**TG 20:3_36:6**

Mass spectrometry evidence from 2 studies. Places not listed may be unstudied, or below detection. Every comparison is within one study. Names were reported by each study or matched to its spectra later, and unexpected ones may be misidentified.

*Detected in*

* liver (Mus musculus)  1 study
* liver tumor (Mus musculus)  1 study

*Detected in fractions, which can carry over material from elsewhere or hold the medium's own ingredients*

* SH-SY5Y cells, endolysosomes (Homo sapiens)  1 study

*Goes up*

* high fat diet vs control diet, both PBS injected, in liver of adult male C57BL/6N mice: 4.8× (n=4)
* tumor vs adjacent liver, high fat diet with diethylnitrosamine, in hepatocellular carcinoma tumor tissue of adult male C57BL/6N mice vs liver of adult male C57BL/6N mice: 3× (n=4)